**NifU-like protein 2, chloroplastic (NIFU2) in Arabidopsis thaliana**

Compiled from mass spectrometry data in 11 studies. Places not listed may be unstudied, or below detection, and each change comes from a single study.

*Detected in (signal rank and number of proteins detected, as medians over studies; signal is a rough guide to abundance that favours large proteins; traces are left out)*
seedling — #2600 of 5600 (6 studies, 1300 to 3700)
cultured cells — #2100 of 3500 (1 study)
whole plant — #2800 of 4900 (3 studies, 1400 to 3000)
cell suspension culture — #3200 of 4800 (1 study)

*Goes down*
phosphate vs phosphate-starved [Arabidopsis thaliana suspension cell cultures]: 1.6-fold (n=4)
carbon starvation vs control with carbon [Arabidopsis thaliana Col-0 plants]: 1.6-fold (n=4)
nitrogen starvation vs control with nitrogen [Arabidopsis thaliana Col-0 plants]: 2.2-fold (n=4)
carbon starvation vs control with carbon, in atg5 knockout [Arabidopsis thaliana plants]: 3.5-fold (n=4)
nitrogen starvation vs control with nitrogen, in atg5 knockout [Arabidopsis thaliana plants]: 3-fold (n=4); this study has 3 more such comparisons